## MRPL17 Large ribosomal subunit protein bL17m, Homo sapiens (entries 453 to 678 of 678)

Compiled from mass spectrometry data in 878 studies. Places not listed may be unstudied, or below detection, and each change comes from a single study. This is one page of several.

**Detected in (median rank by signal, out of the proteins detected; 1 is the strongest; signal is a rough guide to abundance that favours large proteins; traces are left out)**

• A549-ACE2 cells (Homo sapiens with Severe acute respiratory syndrome-related coronavirus); rank 3100 of 5700 (1 study)
• melanoma; rank 3500 of 7300 (3 studies, 2100 to 4300)
• DKFZ-BT66 cells; rank 3100 of 5700 (1 study)
• MUTZ-3 cells; rank 2700 of 4200 (1 study)
• exocrine pancreas parenchyma; rank 3200 of 5900 (1 study)
• DKFZ-BT40 cells; rank 3100 of 5600 (1 study)
• Hs 578T cells; rank 3100 of 5600 (2 studies, 2300 to 3800)
• anterior lens capsule; rank 3000 of 5500 (1 study)
• primary hepatocytes; rank 3000 of 5400 (2 studies, 2600 to 3400)
• K029A cells; rank 3400 of 6600 (1 study)
• TT cells; rank 3700 of 8100 (1 study)
• induced neurons; rank 3600 of 7600 (3 studies, 1200 to 4400)
• patient-derived tumoroids; rank 3400 of 6600 (1 study)
• HUVEC-CS cells; rank 3200 of 5900 (1 study)
• Hep3B2.1-7 cells; rank 3400 of 6600 (1 study)
• ovarian tumor; rank 3600 of 7300 (3 studies, 2100 to 4000)
• MOLT-4 cells; rank 3100 of 5600 (2 studies, 2800 to 3500)
• mammary xenograft tumor (Homo sapiens with Mus musculus); rank 3800 of 8100 (1 study)
• hippocampus; rank 3100 of 5300 (1 study)
• hTERT RPE-1 cells; rank 3700 of 7800 (2 studies, 3300 to 4200)
• acute myeloid leukemia cells; rank 2800 of 4300 (1 study)
• U937 cells; rank 3300 of 6100 (4 studies, 3000 to 3600)
• EGI-1 cells; rank 3300 of 5800 (1 study)
• MFM223 and MDA-MB-231 cells; rank 3600 of 6900 (1 study)
• JJN-3 cells; rank 4000 of 8400 (1 study)
• WM239A cells; rank 3700 of 7200 (1 study)
• HMy2.C1R cells; rank 3800 of 7700 (1 study)
• MDA-MB-231-LM2 cells; rank 3300 of 5600 (1 study)
• cardiac fibroblasts; rank 2700 of 3900 (1 study)
• prefrontal cortex; rank 4000 of 8500 (1 study)
• intracellular in epithelial cells (Pseudomonas aeruginosa with Homo sapiens); rank 2800 of 4200 (1 study)
• SW1990 cells; rank 3700 of 7000 (1 study)
• CA1 region of hippocampus; rank 3200 of 5300 (1 study)
• HFF-1 cells (Homo sapiens with Human betaherpesvirus 5); rank 3100 of 5100 (1 study)
• Kasumi-1 cells; rank 3200 of 5200 (2 studies, 3100 to 3400)
• iPSC-derived cardiomyocyte differentiation culture; rank 2900 of 4400 (1 study)
• MEL202 R625G-DEG cells; rank 4000 of 7900 (1 study)
• pancreatic stroma; rank 3300 of 5300 (1 study)
• dermal fibroblasts; rank 3400 of 5700 (5 studies, 1400 to 3900)
• differentiated neural progenitor cells; rank 3400 of 5900 (1 study)
• HFFF-TERT fibroblasts (Homo sapiens with Human betaherpesvirus 5); rank 3700 of 7000 (2 studies, 3100 to 4400)
• retinal pigment epithelium; rank 3800 of 7100 (1 study)
• cortical organoids; rank 3300 of 5500 (2 studies, 3000 to 3700)
• naive pluripotent stem cells; rank 3000 of 4300 (1 study)
• 2-cell embryo; rank 3500 of 6100 (1 study)
• brain organoids (Homo sapiens with Oropouche virus); rank 3300 of 5200 (1 study)
• HFFF-TERT fibroblasts (Homo sapiens with Vaccinia virus); rank 3800 of 6900 (2 studies, 2900 to 4700)
• HFFF-TERT fibroblasts; rank 3800 of 6900 (2 studies, 2800 to 4700)
• ovarian clear cell carcinoma cells; rank 3600 of 6100 (1 study)
• peripheral blood leukemia cells; rank 3500 of 5600 (3 studies, 2600 to 3600)
• adrenal gland; rank 3700 of 6300 (1 study)
• midbrain organoids; rank 3800 of 6300 (1 study)
• articular chondrocytes; rank 4100 of 7200 (1 study)
• craniopharyngioma; rank 3500 of 5300 (1 study)
• fibroblasts (Homo sapiens with Murine respirovirus); rank 4200 of 7300 (1 study)
• synovial membrane; rank 4100 of 7000 (1 study)
• temporal cortex; rank 3600 of 5300 (1 study)
• JeKo-1 cells; rank 3700 of 5500 (1 study)
• naive T cells; rank 3700 of 5400 (1 study)
• head and neck squamous cell carcinoma tumor; rank 4800 of 9200 (1 study)
• NCI-H1568 cells; rank 4300 of 7200 (1 study)
• monocyte-derived macrophages; rank 3900 of 5900 (3 studies, 1800 to 3900)
• Panc 10.05 cells; rank 3800 of 5500 (1 study)
• germinal vesicle oocytes; rank 4000 of 6000 (1 study)
• lentoid bodies; rank 4900 of 8700 (1 study)
• SNU-423 cells; rank 4300 of 6600 (1 study)
• Huh7 cells (Homo sapiens with SARS coronavirus); rank 4400 of 6500 (1 study)
• MCF7 and T47D cells; rank 4800 of 7400 (1 study)
• metastatic pancreatic ductal adenocarcinoma tumor; rank 4700 of 7000 (1 study)
• KBM-7 cells; rank 5000 of 7500 (1 study)
• iPSC-derived neural cells; rank 5200 of 8300 (1 study)
• iPSC-derived neuronal cells; rank 5100 of 7600 (1 study)
• NALM-6 cells; rank 5300 of 8100 (1 study)
• COR-L24 cells; rank 5700 of 8500 (1 study)

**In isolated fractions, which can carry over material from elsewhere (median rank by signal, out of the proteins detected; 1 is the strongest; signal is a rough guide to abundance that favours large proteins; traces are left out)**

• HEK293T cells, mitoribosomes; rank 34 of 580 (1 study)
• HEK293T cells, mitochondria; rank 300 of 2800 (3 studies, 120 to 520)
• mammary epithelial cells, ribosomes; rank 180 of 880 (1 study)
• K562 cells, mitochondria soluble fraction; rank 350 of 2200 (1 study)
• K562 cells, mitochondria; rank 450 of 3100 (1 study)
• HEK293 cells, mitochondria; rank 450 of 2900 (7 studies, 84 to 1900)
• HCT116 cells, nucleus; rank 590 of 4700 (1 study)
• HCT116 cells, mitochondria; rank 400 of 1900 (2 studies, 190 to 610)
• K562 cells, mitochondria insoluble fraction; rank 530 of 2700 (1 study)
• induced pluripotent stem cells, mitochondria-enriched membranes; rank 600 of 3300 (1 study)
• U2OS cells, mitochondrial membranes; rank 700 of 3600 (1 study)
• PC-3 cells, membranes; rank 920 of 4600 (1 study)
• T128 cells, cell surface; rank 730 of 2800 (1 study)
• kidney organoids, cellular fraction; rank 900 of 4100 (1 study)
• umbilical vein endothelial cells, mitochondria; rank 810 of 2900 (1 study)
• U2OS cells, mitochondria-enriched membranes; rank 960 of 3900 (1 study)
• pancreatic cancer cell lines, cell surface; rank 980 of 3600 (1 study)
• SK-N-BE(2)-C cells, plasma membrane; rank 1200 of 4900 (1 study)
• HEK293F cells, nucleus; rank 1300 of 5100 (1 study)
• SK-N-AS cells, plasma membrane; rank 1200 of 4400 (1 study)
• BLaER1 cells, chromatin; rank 1300 of 4800 (1 study)

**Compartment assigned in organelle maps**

• mitochondrion; U2OS cells, Flp-In 293 cells, MRC-5 cells, fibroblasts, liver, HEK293 cells, SGBS adipocytes, THP-1 cells, iNeurons, A549 cells

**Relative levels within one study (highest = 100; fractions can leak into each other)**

• HL-60 cells 100, SD-1 cells 87, SET-2 cells 80, ME-1 cells 75, down to Kasumi-1 cells 30
• SU.86.86 cells 100, KYSE-270 cells 74, TT cells 63, COR-L24 cells 21
• fractions of MDA-MB-231 cells: motile vesicles 100, blebbisomes 59, large extracellular vesicles 10, small extracellular vesicles 1

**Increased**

• human 22Rv1 prostate cancer cells vs human RWPE-1 benign prostate epithelial cells; 22Rv1 prostate cancer cells vs benign RWPE-1 cells, both in MEM: 1.6x (n=3)
• primary human brain astrocytes cultured from healthy cortical tissue; HIV-1 and SARS-CoV-2 co-infection vs mock: 1.4x (n=3)
• primary B cells isolated from human peripheral blood and cultured; EBV infection (4 days) vs uninfected: 1.5x (n=3)
• primary B cells isolated from human peripheral blood and cultured; EBV infection (7 days) vs uninfected: 1.6x (n=3)
• primary B cells isolated from human peripheral blood and cultured; EBV infection (14 days) vs uninfected: 1.5x (n=3)
• primary B cells isolated from human peripheral blood and cultured; EBV infection (28 days) vs uninfected: 1.5x (n=3)
• chromatin fraction of human BLaER1 cells; 24 h after induction vs uninduced, both DMSO vehicle: 1.8x (n=3)
• human bone marrow-derived mesenchymal stromal cells expanded in culture; adipogenic differentiation (14 days) vs undifferentiated: 2x (n=5)
• surgically resected breast tissue from patients with triple-negative breast cancer; triple-negative breast tumor vs matched adjacent non-tumor tissue: 1.7x (n=9)
• adipocytes differentiated in culture from stromal vascular fraction cells of human subcutaneous adipose tissue; rosiglitazone vs solvent control: 2.6x (n=7)
• human HCT116 colorectal cancer cells; BRG1 knockout after 8 months vs early time point: 1.5x (n=2)
• human HCT116 colorectal cancer cells; CSC-enriched spheroids in serum-free 3D culture vs adherent parental cells in serum-containing medium: 3.7x (n=3)
• human HEK293T cells; cysteine-free medium vs complete medium (24 h): 2x (n=4)
• human HEK293T cells; MG132 vs DMSO in cysteine-free medium: 1.7x (n=4)
• human HFF-1 foreskin fibroblasts; HCMV infection (72 h) vs mock, in wild-type cells: 1.7x (n=4)
• NP-40-insoluble fraction of human IMR90 lung fibroblasts; replicative senescent vs proliferative: 1.7x (n=4)
• proliferative early-passage human IMR90 lung fibroblasts; Inflachromene (5 days) vs untreated: 1.6x (n=3)
• day-12 induced neurons derived from human H9 embryonic stem cells; FAM134A/B/C, TEX264 and CCPG1 quintuple knockout vs wild type: 1.4x (n=3)
• day-12 induced neurons derived from human H9 embryonic stem cells; CCPG1 loss added to FAM134A/B/C and TEX264 quadruple knockout (quintuple vs quadruple knockout): 1.3x (n=3)
• human induced pluripotent stem cells 201B7 vs human dermal fibroblasts HDF1388 in culture; iPSC 201B7 vs parental dermal fibroblasts: 3.3x (n=3)
• human iPSC-derived cardiomyocytes; day 60 vs day 5 of maturation, cTnC D65A mutant: 3.7x (n=3)
• human Ff-I01 iPSCs differentiated into hepatocyte-like cells in 2D culture; day 13 of differentiation vs day 0 iPSCs: 1.5x (n=3)
• human Ff-I01 iPSCs differentiated into hepatocyte-like cells in 2D culture; day 17 of differentiation vs day 0 iPSCs: 1.9x (n=2)
• human K562 chronic myeloid leukemia cells and their imatinib-resistant derivative ImR; imatinib-resistant ImR vs parental K562, both drug-free: 5.1x (n=4)
• liver tissue from patients with hepatocellular carcinoma; hepatocellular carcinoma tumor vs adjacent non-tumor tissue: 2.1x (n=124)
• immune cell-depleted cell pellets (tumor, hepatocyte and stromal cells) from liver tissue of patients with hepatocellular carcinoma; hepatocellular carcinoma tumor vs adjacent non-tumorous liver: 1.8x (n=29)
• human LNCaP prostate cancer cells vs human RWPE-1 benign prostate epithelial cells; LNCaP prostate cancer cells vs benign RWPE-1 cells, both in MEM: 2.2x (n=3)
• human MM.1S multiple myeloma cells; E14 (1 µM, 18 h) vs DMSO: 1.7x (n=4)
• PMA-differentiated human THP-1 macrophages; MVA infection (12 h) vs mock-infected (12 h): 1.3x (n=2)

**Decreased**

• human 22Rv1 prostate cancer cells; PeS-9 (4 µM, 48 h) vs DMSO vehicle: 2x (n=3)
• human acute myeloid leukaemia cells; TGS1 knockdown vs control shRNA: 1.9x (n=3)
• differentiated polarized monolayers of human ARPE-19 cells; LPS (24 h) vs untreated: 2.3x (n=3)
• human BT-549 breast cancer cells vs human MCF-10A breast epithelial cells; BT-549 triple-negative breast cancer cells vs non-tumorigenic MCF-10A cells: 2.4x (n=9)
• cultured human cancer cells; IMT1 (24 h) vs untreated: 2.5x (n=5)
• cultured human cancer cells; IMT1 (48 h) vs untreated: 3x (n=5)
• cultured human cancer cells; IMT1 (96 h) vs untreated: 3.9x (n=5)
• engineered cardiac microtissues from human embryonic stem cell-derived cardiomyocytes and fibroblasts; hESC-macrophage engraftment vs no macrophages, day 3: 1.8x (n=7)
• engineered cardiac microtissues from human embryonic stem cell-derived cardiomyocytes and fibroblasts; hESC-macrophage engraftment vs no macrophages, day 14: 1.8x (n=9)
• human cerebral organoids derived from stem cells; day 70 vs day 0 of differentiation: 1.8x (n=4)
• human cerebral organoids derived from stem cells; day 120 vs day 0 of differentiation: 1.9x (n=4)
• human neural stem cells differentiated in culture for 14 days vs human neural stem cells in culture; 14 days of differentiation (PBS) vs undifferentiated: 1.7x (n=3)
• human DLD-1 colon cancer cells; 20 µM berberine vs DMSO control: 2.7x (n=3, technical repeats)
• human DLD-1 colon cancer cells; 40 µM berberine vs DMSO control: 3.5x (n=3, technical repeats)
• embryoid bodies differentiated from human H9 embryonic stem cells vs human H9 embryonic stem cells; embryoid body differentiation vs undifferentiated stem cells: 1.3x (n=3)
• embryoid bodies differentiated from human HS980 embryonic stem cells vs human HS980 embryonic stem cells; embryoid body differentiation vs undifferentiated stem cells: 1.3x (n=3)
• human EW-3 Ewing sarcoma cells with doxycycline-inducible EWSR1-ERG shRNA; doxycycline-induced EWSR1-ERG knockdown vs untreated: 1.5x (n=3)
• human HCT116 colon cancer cells; 20 µM berberine vs DMSO control: 3.1x (n=3, technical repeats)
• human HCT116 colon cancer cells; 40 µM berberine vs DMSO control: 2.3x (n=3, technical repeats)
• mitochondria isolated from human HEK293 cells; GTPBP8 knockout vs wild type: 2x (n=3)
• human HEK293 cells; MFN2 knockout vs wild type: 1.7x (n=5)
• human HEK293 cells; COX6B1 knockout vs wild type: 2.3x (n=3)
• human HEK293 cells; ATP5F1B knockout vs wild type: 2.5x (n=3)
• human HEK293 cells; SDHA knockout vs control: 1.6x (n=3)
• human HEK cells with inducible His-tagged SPG7; doxycycline-induced SPG7 E409Q vs uninduced (DMSO): 2.6x (n=5)
• human HEK293T cells; chronic heat stress 39 °C for 4 days vs 37 °C, Hsp90α knockout: 1.9x (n=3)
• human HEK293T cells; chronic heat stress 39 °C for 4 days vs 37 °C, Hsp90β knockout: 1.6x (n=3)
• CD34-positive hematopoietic stem cells from mobilized peripheral blood of healthy donors, expanded in vitro; 14 days on 2D polystyrene vs day 0: 1.6x (n=4)
• CD34-positive hematopoietic stem cells from mobilized peripheral blood of healthy donors, expanded in vitro; 14 days on 3D PDMS scaffolds vs day 0: 1.5x (n=4)
• differentiated human HepaRG hepatocyte-like cells; middle-dose deoxynivalenol vs DMSO vehicle: 1.6x (n=4)
• hepatic progenitor cells (day 9 of differentiation) derived from human embryonic stem cells; HNF4A DNA-binding domain deletion vs wild type, at day 9: 2x (n=4)
• immature hepatocytes (day 16 of differentiation) derived from human embryonic stem cells; HNF4A DNA-binding domain deletion vs wild type, at day 16: 1.8x (n=4)
• human HT-1080 fibrosarcoma cells; elesclomol with CuCl2 vs vehicle (DMSO): 1.3x (n=3)
• human HT-29 colorectal adenocarcinoma cells; 25 µM mitragynine (24 h) vs DMSO vehicle: 2.4x (n=5)
• human HT-29 colorectal adenocarcinoma cells; 50 µM mitragynine (24 h) vs DMSO vehicle: 1.9x (n=5)
• NP-40-soluble fraction of human IMR90 lung fibroblasts; replicative senescent vs proliferative: 1.5x (n=4)
• proliferative early-passage human IMR90 lung fibroblasts; hydrogen peroxide (2 h, lysed 24 h later) vs untreated: 1.8x (n=3)
• H9 human embryonic stem cells differentiating into induced neurons by NGN2 induction; day 6 vs day 0 of neuronal differentiation: 1.3x (n=2)
• H9 human embryonic stem cells differentiating into induced neurons by NGN2 induction; day 8 vs day 0 of neuronal differentiation: 1.4x (n=2)
• H9 human embryonic stem cells differentiating into induced neurons by NGN2 induction; day 10 vs day 0 of neuronal differentiation: 1.5x (n=2)
• H9 human embryonic stem cells differentiating into induced neurons by NGN2 induction; day 12 vs day 0 of neuronal differentiation: 1.7x (n=2)
• NP-40-soluble proteins of human K562 cells; heat shock (0 h recovery) vs mock shock: 1.4x (n=3)
• kidney organoids differentiated from human induced pluripotent stem cells; day 34 vs day 22 of differentiation: 1.5x (n=3)
• human LNCaP prostate cancer cells; GC7 vs untreated: 3.8x (n=3)
• human LUHMES cells differentiated towards neurons in culture; day 15 of differentiation vs day 0, wild type: 1.9x (n=3)
• human MCF10A cells; TGF-β1 (10 days) vs untreated: 1.4x (n=2)
• human MCF7 breast cancer cells; long-term estrogen-deprived (LTED) vs parental, both serum-starved and unstimulated: 1.5x (n=3)
• human MCF7 breast cancer cells; long-term estrogen deprivation vs parental regular medium: 1.5x (n=3)
• human MDA-MB-231 triple-negative breast cancer cells; TR-57 (150 nM, 48 h) vs DMSO vehicle: 4.2x (n=11)
• human MDA-MB-231 breast cancer cells vs human MCF-10A breast epithelial cells; MDA-MB-231 triple-negative breast cancer cells vs non-tumorigenic MCF-10A cells: 2.2x (n=9)
• human RD-ES Ewing sarcoma cells with doxycycline-inducible EWSR1-FLI1 shRNA; doxycycline-induced EWSR1-FLI1 knockdown vs untreated: 1.6x (n=3)
• human RPE1 cells arrested in G1 with palbociclib; palbociclib 6 days vs 2 days: 1.3x (n=3)
• in vitro differentiated human SGBS adipocytes; 10 µM TBBPA vs DMSO (8 days): 2.8x (n=4)
• human SH-SY5Y neuroblastoma cells; retinoic acid (7 days) vs vehicle: 1.8x (n=3)
• human pluripotent stem cells differentiating into cerebral organoids; 8 days vs 0 min of differentiation: 1.3x (n=4)
• human SUM159 breast cancer cells; MZ1-resistant vs parental: 2x (n=4)
• human U1 promonocytic cells latently infected with HIV-1; DON vs untreated: 1.6x (n=3)
• human U1 promonocytic cells latently infected with HIV-1; DON plus prostratin vs untreated: 1.6x (n=3)
• human WI-38 fibroblast cells; aging vs control: 1.5x

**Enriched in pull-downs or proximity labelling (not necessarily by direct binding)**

• GFP pull-downs from chromatin-enriched fractions of human cells; GFP-ELOF1 pull-down vs GFP alone, untreated: 4x (n=4)
• GFP pull-downs from chromatin-enriched fractions of human cells; GFP-ELOF1 pull-down vs GFP alone, after UV: quantified only in ELOF1 UV (n=4)
• GFP pull-downs from chromatin-enriched fractions of human cells; mutant GFP-ELOF1 pull-down vs GFP alone, untreated: 4.4x (n=4)
• GFP pull-downs from chromatin-enriched fractions of human cells; mutant GFP-ELOF1 pull-down vs GFP alone, after UV: quantified only in ELOF1 mutant UV (n=4)
• anti-FLAG pull-downs from human cultured cells; FLAG-DICER pull-down vs empty vector pull-down, both with control siRNA: quantified only in DICER siCTRL (n=3)
• streptavidin bead pull-downs from lysates of differentiated human KM571 muscle cells; tcDNA phosphorothioate SSO pull-down vs beads alone: quantified only in tcDNA SSO (n=3)
• BioID streptavidin pull-downs of BirA*-ARGLU1 from human Flp-In T-REx 293 cells vs streptavidin pull-downs of BirA* control from human Flp-In T-REx 293 cells; BirA*-ARGLU1 pull-down vs BirA* alone, both vehicle-treated: 33x (n=2)
• immunoprecipitates from cytoplasmic extracts of human HCT116 cells; hnRNP U immunoprecipitation vs control IgG: quantified only in hnRNP U IP (n=4)
• Strep-tag pull-downs from human HEK293 cells; One-STrEP-LGP2 pull-down vs One-STrEP-Cherry pull-down: quantified only in LGP2 bait (n=3)
• poly(A) RNA-bound proteins from mitochondria isolated from 4-thiouridine-labelled human HEK293e cells; UV crosslinked vs non-crosslinked: quantified only in crosslinked (n=3)
• APEX proximity-labelling streptavidin pull-downs from human HEK293 cells expressing mu-opioid receptor; EYA4-APEX vs cytosolic APEX: 5.4x (n=3)
• anti-FLAG pull-downs from human Flp-In T-REx HEK-293 cells expressing BirA-FLAG-GATAD1; wild-type GATAD1 pull-down vs non-induced control: 3x (n=3)
• anti-FLAG pull-downs from human Flp-In T-REx HEK-293 cells expressing BirA-FLAG-GATAD1; GATAD1 S102A pull-down vs non-induced control: 2.4x (n=3)
• streptavidin pull-downs of biotin-labelled proteins from human HEK293 cells expressing mitochondrial matrix-targeted APEX2; MTS-APEX2 labelling pull-down vs negative control: quantified only in MTS-APEX2 (n=3)
• antibody-guided proximity-labeling pull-downs from human HEK293T cells; anti-TOMM20 antibody vs control IgG: 7.1x (n=3)
• anti-FLAG pull-downs from human HEK293T cells; NDUFAB1-FLAG pull-down vs wild-type control pull-down: 3.2x (n=3)
• anti-FLAG pull-downs from mitochondria of human HEK293T Flp-In T-REx cells; GTPBP5::FLAG pull-down vs control HEK293T FLAG pull-down: 26x (n=2)
• Strep-Tactin pull-downs from human HEK293T cell lysate; H1.2 pull-down vs empty beads: 35x (n=3)
• Af1521 macrodomain pull-downs from human HEK293T cells expressing YFP-PARP14 vs empty control-bead pull-downs from human HEK293T cells expressing YFP-PARP14; Af1521 beads vs empty beads, with wild-type PARP14 expressed: 2.4x (n=5, technical repeats)
• Af1521 macrodomain pull-downs from human HEK293T cells expressing YFP-PARP14 vs empty control-bead pull-downs from human HEK293T cells expressing YFP-PARP14; Af1521 beads vs empty beads, with macrodomain 1 mutant PARP14 expressed: 2.4x (n=5, technical repeats)
• anti-HA pull-downs from human Huh7.5 hepatoma cells; HA-tagged IGF2BP2 pull-down vs empty-vector control pull-down, mock-infected: quantified only in IGF2BP2 mock (n=5)
• anti-HA pull-downs from human Huh7.5 hepatoma cells; HA-tagged IGF2BP2 pull-down vs empty-vector control pull-down, Zika virus-infected: quantified only in IGF2BP2 ZIKV (n=5)
• streptavidin bead pull-downs from lysate of human INA-6 myeloma cells; probe BG137 pull-down vs control beads: quantified only in probe BG137 (n=3)
• RNA-binding protein pull-downs from human Jurkat T cells co-incubated with EVs from RBE cells; EV RNA-tagged pull-down vs control, 3 h co-incubation: quantified only in EV RNA 3 h (n=3)
• anti-GFP pull-downs from human MDA-MB-231 cells expressing SRSF7-GFP vs anti-GFP pull-downs from human MDA-MB-231 cells expressing GFP; SRSF7-GFP pull-down vs GFP alone, both with DMSO-free untreated cells: 3.1x (n=4)
• anti-IgG, anti-CXXC1 and anti-SETD1 immunoprecipitations from human multiple myeloma cells; CXXC1 pull-down vs IgG control: 3.2x (n=4)

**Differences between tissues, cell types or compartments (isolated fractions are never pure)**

• Homo sapiens CD4+ T cells; membrane/organelle fraction vs cytosol, resting cells: 3.5x higher (n=3)
• Homo sapiens; fibroblasts vs iPSCs: 1.4x lower (n=3)
• Homo sapiens; foreskin fibroblasts vs H9 embryonic stem cells: 1.5x lower (n=3)
• Homo sapiens; foreskin fibroblasts vs HS980 embryonic stem cells: 1.4x lower (n=3)
• Homo sapiens foreskin fibroblasts; nuclear vs cytoplasmic fraction, mock-infected: 3.1x lower (n=3)
• Homo sapiens; HCT116 vs HCT15 cells, both with BSA vehicle: 1.9x higher (n=6)
• Homo sapiens HEK293F cells; nuclear fraction vs cytoplasmic fraction: 2.1x higher (n=4)
• Homo sapiens; HepG2 cells vs PH5CH hepatocytes: 1.7x higher (n=3)
• Homo sapiens iPSC-derived cortical neurons; neurites vs somata, wild-type ZNF804A: 1.9x lower (n=5)
• extracellular vesicles from human MDA-MB-231 breast cancer cells; MoVes vs small EVs: 83x higher (n=3)
• Homo sapiens; islets vs exocrine tissue, non-pregnant: 1.6x higher (n=6)
• Homo sapiens; PC3 vs 22RV1 cells, both vehicle controls in full medium: 2.5x lower (n=2)

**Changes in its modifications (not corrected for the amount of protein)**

• K98 acetylation (Q9NRX2): human HAP1 cells; HDAC3 knockout with catalytically inactive HDAC3 vs wild type: 1.4x lower (n=3)